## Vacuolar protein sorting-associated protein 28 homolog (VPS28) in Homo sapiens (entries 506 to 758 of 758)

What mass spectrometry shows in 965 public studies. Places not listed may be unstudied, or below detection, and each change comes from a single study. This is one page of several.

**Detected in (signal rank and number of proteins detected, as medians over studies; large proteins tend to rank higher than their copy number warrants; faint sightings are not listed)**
* T-REx-293 cells | #3700 of 7100 (2 studies, 3200 to 4100)
* A375R cells | #3300 of 5600 (1 study)
* exocrine pancreas parenchyma | #3400 of 5900 (1 study)
* NCI-H2030 cells | #3300 of 5600 (2 studies, 2900 to 3700)
* A431 cells | #3900 of 7900 (3 studies, 1400 to 4500)
* nasal epithelium ALI culture (Homo sapiens with Severe acute respiratory syndrome coronavirus 2) | #2900 of 4300 (1 study)
* NCI-H660 cells | #4300 of 9500 (1 study)
* HEK293 Flp-In cells | #4000 of 8400 (1 study)
* HFFF-TERT fibroblasts (Homo sapiens with Human betaherpesvirus 5) | #3700 of 7000 (2 studies, 3600 to 3800)
* pluripotent stem cells | #3300 of 5600 (1 study)
* vertebra | #3400 of 5700 (1 study)
* MDA-MB-231-LM2 cells | #3300 of 5600 (1 study)
* Ishikawa cells | #3700 of 6800 (1 study)
* colorectal adenoma | #3200 of 5200 (2 studies, 2800 to 3600)
* 293T cells | #3300 of 5400 (2 studies, 2100 to 4500)
* cerebral cortex | #3300 of 5500 (2 studies, 3200 to 3400)
* embryonic stem cells | #4100 of 8100 (4 studies, 2100 to 5700)
* Panc 10.05 cells | #3300 of 5500 (1 study)
* anterior lens capsule | #3400 of 5500 (1 study)
* skull | #3200 of 5100 (1 study)
* LNCaP cells | #3600 of 6400 (4 studies, 2200 to 4400)
* stem cell-derived cerebral organoids | #3400 of 5600 (1 study)
* Huh7 cells (Homo sapiens with MERS coronavirus) | #3800 of 6900 (1 study)
* Huh7 cells (Homo sapiens with Severe acute respiratory syndrome coronavirus 2) | #3500 of 5900 (2 studies, 2300 to 4800)
* melanoma | #4000 of 7400 (2 studies, 3500 to 4400)
* EGI-1 cells | #3500 of 5800 (1 study)
* cultured adipocytes | #3600 of 6000 (1 study)
* Caco-2 cells (Homo sapiens with Severe acute respiratory syndrome coronavirus 2) | #3600 of 6100 (2 studies, 2800 to 4500)
* hepatocytes | #3100 of 4500 (1 study)
* AMO-1 cells | #3400 of 5300 (1 study)
* GSC456 glioblastoma stem cells | #3900 of 7000 (1 study)
* BLM cells | #4100 of 7700 (1 study)
* tonsil | #3300 of 5000 (1 study)
* tumor | #3700 of 6200 (1 study)
* hippocampal graft (Homo sapiens with Mus musculus) | #4100 of 7600 (1 study)
* pancreatic stroma | #3500 of 5300 (1 study)
* ovarian clear cell carcinoma cells | #3700 of 6100 (1 study)
* choroid plexus organoids | #3800 of 6300 (1 study)
* HFFF2 cells | #3900 of 6700 (1 study)
* KURAMOCHI cells | #3400 of 5100 (1 study)
* glioma stem cells | #4500 of 8500 (2 studies)
* PNT1A cells | #3500 of 5300 (1 study)
* MCF7 and T47D cells | #4200 of 7400 (1 study)
* KM12L4a cells | #3700 of 5600 (1 study)
* peripheral blood AML blasts | #3600 of 5500 (1 study)
* BE(2)-C cells | #4300 of 7400 (1 study)
* LM2 cells | #4300 of 7400 (1 study)
* Flp-In 293 cells | #4400 of 7700 (1 study)
* HPAC cells | #3900 of 6100 (1 study)
* aortic smooth muscle cells | #3700 of 5300 (1 study)
* hESC-derived organoids | #4300 of 7200 (1 study)
* adrenal gland | #4000 of 6300 (1 study)
* KYSE-270 cells | #4600 of 8300 (1 study)
* iPSC-derived retinal pigment epithelium | #4400 of 7600 (1 study)
* MIA PaCa-2 cells | #4000 of 6100 (8 studies, middle half 2600 to 4300)
* N/TERT-1 keratinocytes | #4300 of 6900 (1 study)
* K029A cells | #4200 of 6600 (1 study)
* THP-1 macrophages (Homo sapiens with Vaccinia virus) | #4400 of 7200 (1 study)
* 293T cells (Homo sapiens with Severe acute respiratory syndrome coronavirus 2) | #4600 of 7600 (1 study)
* SU.86.86 cells | #4700 of 7900 (1 study)
* OV81.2 cells | #4500 of 7200 (1 study)
* NCI-H292 cells | #4100 of 6000 (1 study)
* synovial membrane | #4500 of 7000 (1 study)
* embryoid bodies | #4600 of 7200 (1 study)
* fibroblasts (Homo sapiens with Human betaherpesvirus 5) | #4500 of 6900 (1 study)
* HFFF2 cells (Homo sapiens with Human betaherpesvirus 5) | #4500 of 6800 (1 study)
* mesangial cells | #4600 of 6800 (1 study)
* NCI-H1975 cells | #5000 of 7900 (1 study)
* dermal microvascular endothelial cells | #4500 of 6500 (1 study)
* OV231 cells | #4800 of 7200 (1 study)
* D283 Med cells | #5800 of 9600 (1 study)
* HMy2.C1R cells | #5300 of 7700 (1 study)

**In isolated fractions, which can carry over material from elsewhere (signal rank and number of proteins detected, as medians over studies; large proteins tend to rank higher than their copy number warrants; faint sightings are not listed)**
* HUVEC, extracellular vesicles (Homo sapiens with Zika virus) | #36 of 660 (1 study)
* OMM2.5 cells, extracellular vesicles | #74 of 1600 (1 study)
* culture medium, virions (Mason-Pfizer monkey virus with Homo sapiens) | #25 of 140 (1 study)
* LAPC-4 cells, extracellular vesicles | #170 of 5600 (1 study)
* HEK293T cells, extracellular vesicles | #110 of 2100 (3 studies, 110 to 190)
* MCF10A cells, extracellular vesicles | #95 of 1500 (2 studies, 72 to 120)
* A3.01 cells, extracellular vesicles | #72 of 770 (1 study)
* HIPEC cells, extracellular vesicles | #140 of 2200 (1 study)
* ARPE-19 cells, extracellular vesicles | #130 of 1700 (1 study)
* brain white matter, myelin | #280 of 4600 (1 study)
* amniotic fluid, extracellular vesicles | #250 of 3400 (3 studies, 140 to 350)
* HIPEC cells, extracellular vesicles (Homo sapiens with Human betaherpesvirus 5) | #210 of 2300 (1 study)
* MT-2 cells, extracellular vesicles (Homo sapiens with human T-lymphotropic virus 1) | #120 of 570 (1 study)
* MRC-5 cells, extracellular vesicles | #150 of 830 (1 study)
* SK-MEL-147 cells, extracellular vesicles | #130 of 500 (1 study)
* seminal plasma, extracellular vesicles | #290 of 2200 (1 study)
* urine, extracellular vesicles | #250 of 1500 (9 studies, middle half 130 to 360)
* virions (Zaire ebolavirus with Homo sapiens) | #420 of 3300 (1 study)
* HCT116 cells, extracellular vesicles | #260 of 1200 (2 studies, 170 to 350)
* LoVo cells, extracellular vesicles | #360 of 2000 (1 study)
* HT-29 cells, extracellular vesicles | #400 of 2300 (1 study)
* C91/PL cells, virions (Homo sapiens with Human T-lymphotropic virus 1) | #390 of 2100 (1 study)
* cardiac progenitor cells, extracellular vesicles | #290 of 1100 (1 study)
* brain microvascular endothelial cells, extracellular vesicles | #350 of 1500 (1 study)
* MCF7 cells, extracellular vesicles | #280 of 940 (1 study)
* LS1034 cells, culture medium | #710 of 5700 (1 study)
* RL95-2 cells, extracellular vesicles | #370 of 1400 (1 study)
* AGS cells, extracellular vesicles | #380 of 1400 (1 study)
* MDA-MB-231 cells, extracellular vesicles | #430 of 1800 (3 studies, 120 to 550)
* iPSC-derived astrocytes, extracellular vesicles | #640 of 3600 (1 study)
* Caco-2 cells, extracellular vesicles | #440 of 1700 (1 study)
* NGP cells, plasma membrane | #820 of 5500 (1 study)
* AGS cells, extracellular vesicles (Homo sapiens with Helicobacter pylori) | #460 of 1600 (1 study)
* Expi293F cells, extracellular vesicles | #690 of 2900 (1 study)
* NBL-S cells, plasma membrane | #930 of 4800 (1 study)
* NLF cells, plasma membrane | #900 of 4300 (1 study)
* Jurkat cells, extracellular vesicles | #900 of 4100 (2 studies, 880 to 920)
* iPSC-derived astrocytes, extracellular vesicles (Homo sapiens with JC polyomavirus) | #870 of 3600 (1 study)
* LNCaP cells, extracellular vesicles | #930 of 3800 (1 study)
* neuroblastoma xenograft, plasma membrane | #1100 of 4300 (1 study)
* NB-EBC1 cells, plasma membrane | #1200 of 5000 (1 study)
* SW480 cells, culture medium | #1200 of 5100 (1 study)
* IMR-5 cells, plasma membrane | #1200 of 4500 (1 study)
* IMR-90 cells, soluble fraction | #1600 of 7100 (1 study)
* naive pluripotent stem cells, chromatin | #1400 of 5600 (1 study)
* SH-SY5Y cells, plasma membrane | #1300 of 4600 (1 study)
* cerebral cortex, microvessels | #1700 of 6100 (1 study)
* engineered vascular tissue, soluble extract | #2200 of 8100 (1 study)

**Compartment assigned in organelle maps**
* cytosol (UniProt gives cell membrane and late endosome membrane) | NCI-H727 cells, HEK293 cells
* cytoplasm (UniProt gives cell membrane and late endosome membrane) | MRC-5 cells
* cytosol, including cytoskeleton (UniProt gives cell membrane and late endosome membrane) | NCI-H322 cells

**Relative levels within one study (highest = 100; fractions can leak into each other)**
* hepatic stellate cells 100, Kupffer cells 67, liver sinusoidal endothelial cells 61, hepatocytes 15
* foreskin fibroblasts 100, embryoid bodies 49, induced pluripotent stem cells 43
* RKO cells 100, HT-29 cells 77, induced pluripotent stem cells 53
* TALL-104 cells 100, KARPAS-45 cells 90, TMD5 cells 84, BE-13 cells 78, down to MOLT-16 cells 34
* COR-L24 cells 100, TT cells 85, KYSE-270 cells 35, SU.86.86 cells 31
* foreskin fibroblasts 100, 2102Ep cells 65, embryonic stem cells 41
* fractions of trophectoderm stem cells: extracellular vesicles 100, whole 26
* SK-N-AS cells 100, Jurkat cells 76, CAL-33 cells 69, HEK293T cells 48
* SNU-182 cells 100, HLE cells 77, Hep3B cells 75, Huh7 cells 73, down to HuH-1 cells 36
* K562 cells 100, SK-MEL-147 cells 89, BLM cells 68, LPS141 cells 67, down to NCI-H2030 cells 41
* SNU-182 cells 100, HLE cells 78, Hep3B cells 75, Huh7 cells 74, down to PH5CM-LTb1 cells 27
* fractions of neural stem cells: cytosol 100, whole 83, nucleus 30
* fractions of MDA-MB-231 cells: small extracellular vesicles 100, blebbisomes 15, large extracellular vesicles 14, motile vesicles 13

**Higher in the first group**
* human A375 melanoma cells | gemcitabine (20 nM, 24 h) vs untreated | 1.8x (n=3)
* extracellular vesicles isolated from human amniotic fluid | term vs second trimester gestation | 2.1x (n=6)
* large extracellular vesicles isolated from blood plasma of healthy adults | 7 days storage vs immediate processing, citrate tube | quantified only in Citrate 7 d (n=3)
* human bone marrow reticulocytes vs human circulating reticulocytes isolated from peripheral blood | bone marrow (immature) reticulocytes vs circulating reticulocytes | 7.4x (n=4)
* human Calu-3 cells | SARS-CoV-2 infection (24 h) vs mock | 1.5x (n=3)
* 10-week cortical organoids differentiated from human induced pluripotent stem cells vs human induced pluripotent stem cells (UCLiOO017-A-1 line) | cortical organoids (IDMA medium) vs undifferentiated iPSCs | quantified only in IDMA organoid (n=3)
* 10-week cortical organoids differentiated from human induced pluripotent stem cells vs human induced pluripotent stem cells (UCLiOO017-A-1 line) | cortical organoids (BrainPhys medium) vs undifferentiated iPSCs | quantified only in BrainPhys organoid (n=3)
* embryoid bodies differentiated from human HS980 embryonic stem cells vs human HS980 embryonic stem cells | embryoid body differentiation vs undifferentiated stem cells | 1.5x (n=3)
* microdissected parenchymal regions of pancreas from pancreatic ductal adenocarcinoma patients | neoplastic parenchyma vs histologically healthy acinar parenchyma | 1.8x (n=9)
* human HEK293T cells | chronic heat stress 39 °C for 4 days vs 37 °C, Hsp90β knockout | 1.7x (n=3)
* human HEK293T cells | MG132 vs DMSO in cysteine-free medium | 1.9x (n=4)
* lysosomes purified from human HEK293T cells | LYSET knockout vs wild type | 1.9x (n=3)
* proliferative early-passage human IMR90 lung fibroblasts | Inflachromene (5 days) vs untreated | 1.6x (n=3)
* H9 human embryonic stem cells differentiating into induced neurons by NGN2 induction | day 6 vs day 0 of neuronal differentiation | 1.5x (n=2)
* H9 human embryonic stem cells differentiating into induced neurons by NGN2 induction | day 8 vs day 0 of neuronal differentiation | 1.3x (n=2)
* H9 human embryonic stem cells differentiating into induced neurons by NGN2 induction | day 10 vs day 0 of neuronal differentiation | 1.4x (n=2)
* H9 human embryonic stem cells differentiating into induced neurons by NGN2 induction | day 12 vs day 0 of neuronal differentiation | 1.4x (n=2)
* human iPSC-derived NGN2-induced glial-free excitatory neurons (igNeurons) differentiated from iPSCs | 9 days of differentiation vs undifferentiated iPSCs | 2.5x (n=3)
* human iPSC-derived NGN2-induced glial-free excitatory neurons (igNeurons) differentiated from iPSCs | day 40 neurons vs undifferentiated iPSCs | 2.7x (n=3)
* human iPSC-derived cardiomyocytes | day 60 vs day 5 of maturation, wild type | 11x (n=3)
* human induced pluripotent stem cells differentiated into keratinocytes in culture | day 17 of differentiation vs day 0 | 2x (n=5)
* human KOLF2.1J iPSCs differentiated into neurons in culture | day 3 of neuronal differentiation vs undifferentiated iPSCs | 1.8x (n=5)
* human KOLF2.1J iPSCs differentiated into neurons in culture | day 7 of neuronal differentiation vs undifferentiated iPSCs | 1.8x (n=5)
* human KOLF2.1J iPSCs differentiated into neurons in culture | day 10 of neuronal differentiation vs undifferentiated iPSCs | 2.1x (n=5)
* human KOLF2.1J iPSCs differentiated into neurons in culture | day 14 of neuronal differentiation vs undifferentiated iPSCs | 2.4x (n=5); this study has 2 more such comparisons
* human NGN3-inducible iPSC-derived neurons (NGN3m line) differentiated in culture | day 5 vs day 0 of doxycycline-induced NGN3 differentiation | 1.6x (n=3)
* lysosomes isolated by Lyso-IP from human K562 CRISPRi cells (total lysosomal extract) | MYLIP knockdown vs non-targeting control | 1.8x (n=3)
* lysosomes isolated by Lyso-IP from human K562 CRISPRi cells (total lysosomal extract) | ATP6V1E1 knockdown vs non-targeting control | 1.5x (n=3)
* immortalized human KM155C25 skeletal muscle satellite cells | differentiation day 4 (96 h) vs proliferating myoblasts (day -1) | 1.3x (n=3)
* human MCF10A cells | TGF-β1 (10 days) vs untreated | 1.5x (n=2)
* human MCF7 breast cancer cells | long-term estrogen deprivation vs parental regular medium | 1.6x (n=3)
* primary human monocyte-derived macrophages differentiated in vitro from blood CD14+ monocytes | M2a (M-CSF, then IL-4 and IL-13) vs M1 (GM-CSF, then LPS and IFN-γ) | quantified only in M2a (n=4)
* primary human monocyte-derived macrophages differentiated in vitro from blood CD14+ monocytes | M2c (M-CSF, then IL-10) vs M1 (GM-CSF, then LPS and IFN-γ) | quantified only in M2c (n=4)
* human ReNcell neural stem cells differentiated into neurons | day 8 vs day 0 of neuronal induction, 2D culture | 1.4x (n=2)
* human ReNcell neural stem cells differentiated into neurons | day 3 vs day 0 of neuronal induction, 3D culture | 1.3x (n=2)
* human ReNcell neural stem cells differentiated into neurons | day 8 vs day 0 of neuronal induction, 3D culture | 1.5x (n=2)
* human ReNcell neural stem cells differentiated into neurons | day 18 vs day 0 of neuronal induction, 3D culture | 1.5x (n=2)
* in vitro differentiated human SGBS adipocytes | 10 µM TBBPA vs DMSO (8 days) | 1.8x (n=4)
* culture supernatant of human THP-1 cells | TNF plus cycloheximide (24 h) vs before treatment | quantified only in 24 h (n=4)
* tissue-engineered human veins | reconditioning with whole blood vs decellularized | 1.5x (n=15)
* human VL-17A cells (HepG2 derivative overexpressing alcohol dehydrogenase and CYP2E1) | 100 mM ethanol for 48 h vs untreated | 1.5x (n=5)

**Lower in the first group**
* human 22Rv1 prostate cancer cells vs human RWPE-1 benign prostate epithelial cells | 22Rv1 prostate cancer cells vs benign RWPE-1 cells, both in MEM | 2.1x (n=3)
* primary B cells isolated from human peripheral blood and cultured | EBV infection (4 days) vs uninfected | 1.3x (n=3)
* primary B cells isolated from human peripheral blood and cultured | EBV infection (28 days) vs uninfected | 1.4x (n=3)
* human bone marrow-derived mesenchymal stromal cells expanded in culture | adipogenic differentiation (14 days) vs undifferentiated | 3.8x (n=5)
* brain organoids derived from human induced pluripotent stem cells | novel reassortant OROV infection vs mock | 1.6x (n=3)
* human CRL-1620 brain cancer cells | Plasmax vs EMEM culture medium | quantified only in EMEM (n=3)
* extracellular vesicles from human HEK-293T cells | TSPAN2 overexpression vs CD63 overexpression | 1.6x (n=3)
* human HMC3 microglial cells | narciclasine (24 h) vs DMSO | 1.7x (n=3)
* human induced pluripotent stem cells 201B7 vs human dermal fibroblasts HDF1388 in culture | iPSC 201B7 vs parental dermal fibroblasts | 7.3x (n=3)
* small extracellular vesicles from the supernatant of human iPSC-derived astrocytes | JC polyomavirus infection (day 14) vs mock infection | 1.5x (n=4)
* small extracellular vesicles from the supernatant of human iPSC-derived astrocytes | JC polyomavirus infection (day 21) vs mock infection | 1.7x (n=4)
* small extracellular vesicles from the supernatant of human iPSC-derived astrocytes | JC polyomavirus infection (day 28) vs mock infection | 2x (n=4)
* small extracellular vesicles from the supernatant of human iPSC-derived astrocytes | TNFα and IL-1β stimulation (14 days) vs unstimulated | 1.8x (n=5)
* human Ff-I01 iPSCs differentiated into hepatocyte-like cells in 2D culture | day 13 of differentiation vs day 0 iPSCs | 1.3x (n=3)
* human Ff-I01 iPSCs differentiated into hepatocyte-like cells in 2D culture | day 17 of differentiation vs day 0 iPSCs | 2.3x (n=2)
* fresh-frozen tumour tissue from patients with liver or bile duct cancers | hepatocellular carcinoma vs intrahepatic cholangiocarcinoma on normal liver | 2.3x (n=6)
* human LNCaP prostate cancer cells vs human RWPE-1 benign prostate epithelial cells | LNCaP prostate cancer cells vs benign RWPE-1 cells, both in MEM | 1.6x (n=3)
* extracellular vesicles secreted by human MOLM-14 acute myeloid leukemia cells | 100 nM crenolanib vs DMSO control | 2.4x (n=3)
* extracellular vesicles secreted by human MOLM-14 acute myeloid leukemia cells | 10 nM crenolanib plus 50 nM HPI-1 vs DMSO control | 2x (n=3)
* surface proteins of human monocyte-derived macrophages differentiated in culture from CD14+ blood monocytes | interferon gamma (M1 polarisation) vs M-CSF-only control | 1.7x (n=2)
* primary human myotubes differentiated in culture from skeletal muscle myoblasts in serum-free medium | IGF1 supplementation vs none, day 3 of differentiation | 1.5x (n=4)
* human PaTu-8902 pancreatic cancer cells | 500 nM brequinar (7 days) vs DMSO | 1.3x (n=3)
* human PaTu-8902 pancreatic cancer cells | 5 uM brequinar (7 days) vs DMSO | 1.4x (n=3)

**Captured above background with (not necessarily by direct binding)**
* streptavidin pull-downs of biotinylated proteins from human cells with doxycycline-inducible TurboID fusions | RAF1 catalytic domain-TurboID vs GFP-TurboID, both in full medium | 2.1x (n=3)
* anti-HA pull-downs from human foreskin fibroblasts infected with Toxoplasma gondii | GRA35-HA pull-down vs untagged control pull-down | 9.4x (n=4)
* Sec61b pull-downs from human HEK293 cells | wild-type Sec61b pull-down vs control pull-down | 3.4x (n=2)
* Sec61b pull-downs from human HEK293 cells | wild-type Sec61b pull-down with ER stress-inducing drug vs control pull-down | 3.1x (n=2)
* streptavidin pull-downs of APEX2-biotinylated proteins from human HEK293 Flp-In cells | DOR-APEX2 pull-down vs cytoplasmic GFP-APEX2 pull-down, both with non-targeting siRNA | 2.9x (n=3)
* streptavidin pull-downs of biotinylated proteins from human HEK293 DPP9 knockout Flp-In T-REx cells | HA-miniTurboID-DPP9 pull-down vs DPP9 knockout cells without bait | quantified only in mTB-DPP9 bait (n=3)
* streptavidin pull-downs of biotinylated proteins from human Flp-In T-REx 293 cells expressing TurboID fusions | TurboID-TMEM192 vs cytosolic TurboID-NES, both after starvation and replenishment | 2.3x (n=3)
* antibody-guided proximity-labeling pull-downs from human HEK293T cells | anti-SSBP1 antibody vs control IgG | quantified only in SSBP1 antibody (n=3)
* lysosome immunoprecipitations from human 293T cells expressing tagged TMEM192 | TMEM192-3xHA vs TMEM192-2xFLAG IP, in parental cells | quantified only in PAR HA LysoIP (n=4)
* lysosome immunoprecipitations from human 293T cells expressing tagged TMEM192 | TMEM192-3xHA vs TMEM192-2xFLAG IP, in TECPR2 mutant cells | quantified only in MUT HA LysoIP (n=4)
* anti-GFP pull-downs from nuclear extracts of human K562 cells | GFP-LSD1 pull-down vs control pull-down | 2.1x (n=3)
* anti-galectin-9 immunoprecipitates from human monocyte-derived dendritic cells vs anti-IgG isotype control immunoprecipitates from human monocyte-derived dendritic cells | galectin-9 IP vs isotype IgG IP | quantified only in Gal9 IP (n=3)
* streptavidin pull-downs from human cells with doxycycline-induced NRAS Q61R expression after 14 days of senescence induction | 673A-MA probe pull-down vs DMSO no-probe control | quantified only in 673A-MA probe (n=4)
* StcE E447D mucin pull-downs from human OVCAR-3 ovarian cancer cell lysate vs human OVCAR-3 ovarian cancer cell lysate | StcE E447D pull-down vs unenriched lysate | 63x (n=3)
* affinity purifications from human OVCAR5 cells | PPP4R3A-Venus vs Venus alone, V5 control cells, untreated | quantified only in V5 R3A (n=3)
* GFP-Trap pull-downs from human RPE1-hTERT cells expressing GFP-LEO1 | GFP-LEO1 pull-down vs blocked beads, untreated cells | 3.4x (n=4)
* GFP-Trap pull-downs from human RPE1-hTERT cells expressing GFP-LEO1 | GFP-LEO1 pull-down vs blocked beads, UV-irradiated cells | 4.3x (n=4)
* GFP-UVSSA pull-downs from chromatin-enriched fractions of human U2OS UVSSA-knockout cells expressing GFP-UVSSA vs GFP-Trap pull-downs from chromatin-enriched fractions of human U2OS cells with blocked beads | GFP-UVSSA pull-down vs blocked beads, after UV | quantified only in UVSSA UV (n=4)
* streptavidin pull-downs of biotinylated proteins from human U87-MG cells expressing doxycycline-induced MX2 constructs with TurboID | MX2-TurboID fusion vs TurboID released from MX2 (T2A control), no interferon | 2.6x (n=4)
* streptavidin pull-downs of biotinylated proteins from human U87-MG cells expressing doxycycline-induced MX2 constructs with TurboID | MX2-TurboID fusion vs TurboID released from MX2 (T2A control), both infected with HSV-1 | 2.4x (n=4)

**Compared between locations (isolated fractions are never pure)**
* Homo sapiens A549 cells | late vs early endosomes, infected without amphotericin B | 2x higher (n=3)
* Homo sapiens | primary adipocytes vs stromal vascular fraction | 1.5x higher (n=7)
* Homo sapiens cardiac progenitor cells extracellular vesicles | P2 subpopulation vs unfractionated bulk sEVs | 4.7x higher (n=4)
* small extracellular vesicles from human cardiac progenitor cell cultures, SEC-separated | P1 vs P2 subpopulation | 5.6x lower (n=4)
* small extracellular vesicles from human cardiac progenitor cell cultures, SEC-separated | P3 vs P2 subpopulation | 5.1x lower (n=4)
* Homo sapiens CD4+ T cells | nucleus vs cytosol, resting cells | 2.7x lower (n=3)
* Homo sapiens CD4+ T cells | membrane/organelle fraction vs cytosol, resting cells | 2.5x lower (n=3)
* conditioned medium of human DiFi colorectal cancer cells | exomeres vs extracellular vesicle pellet, 2D culture | quantified only in EV pellet 2D (n=3)
* conditioned medium of human DiFi colorectal cancer cells | supermeres vs extracellular vesicle pellet, 2D culture | quantified only in EV pellet 2D (n=3)
* conditioned medium of human DiFi colorectal cancer cells grown in a 3D hollow-fiber bioreactor | heavy EVs vs small EVs | quantified only in Small EVs (n=4)
* conditioned medium of human DiFi colorectal cancer cells grown in a 3D hollow-fiber bioreactor | non-vesicular fraction vs small EVs | quantified only in Small EVs (n=4)
* Homo sapiens | embryonic stem cells vs foreskin fibroblasts | 2.4x lower (n=3)
* Homo sapiens | fibroblasts vs iPSCs | 2.3x higher (n=3)
* Homo sapiens | foreskin fibroblasts vs H9 embryonic stem cells | 1.6x higher (n=3)
* Homo sapiens | foreskin fibroblasts vs HS980 embryonic stem cells | 1.5x higher (n=3)
* Homo sapiens | hepatic stellate cells vs hepatocytes | 7x higher (n=3)
* Homo sapiens | HT-29 cells vs iPSCs | 1.4x higher (n=3)
* extracellular vesicles from conditioned medium of human Jurkat cells | 100,000 g pellet vs 10,000 g pellet | 2.7x higher (n=3)
* Homo sapiens | liver sinusoidal endothelial cells vs hepatocytes | 4.2x higher (n=3)
* extracellular vesicles from human MDA-MB-231 breast cancer cells | MoVes vs small EVs | 7.1x lower (n=3)
* human neural stem cells | nucleus vs whole cell input | 2.8x lower (n=4)
* human neural stem cells | nucleus vs cytosol | 3.4x lower (n=4)
* Homo sapiens | RKO cells vs iPSCs | 1.8x higher (n=3)
* human SW480 colorectal cancer cells | small extracellular vesicles vs cell lysate | 9.3x higher (n=3)
* human SW620 colorectal cancer cells | small extracellular vesicles vs cell lysate | 12x higher (n=3)
* human SW620 colorectal cancer cells | large extracellular vesicles vs cell lysate | 2.9x higher (n=3)
* human SW620 colorectal cancer cells | small membrane-bound remnants vs cell lysate | 2.4x higher (n=3)
* Homo sapiens trophectoderm stem cells | extracellular vesicles vs whole cell lysate | 3.8x higher (n=6)

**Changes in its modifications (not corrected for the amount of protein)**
* K119 acetylation (Q9UK41): human HAP1 cells | HDAC3 knockout with catalytically inactive HDAC3 vs wild type | 2.6x lower (n=3)
* K122 acetylation (Q9UK41): human HAP1 cells | HDAC3 knockout with catalytically inactive HDAC3 vs wild type | 2.1x lower (n=3)
* T8 phosphorylation (Q9UK41): human cardiac myocytes (HCM) in culture | 10% serum (10 min) vs untreated | 4.7x higher (n=4)
* T8 phosphorylation (Q9UK41): human ML-1 cells | 10% serum (10 min) vs untreated | 60x higher (n=4)
* Y21 tyrosine phosphorylation (Q9UK41): human TMD8 B-cell lymphoma cells | CSK inhibitor (15 min) vs DMSO | 3.3x higher (n=3)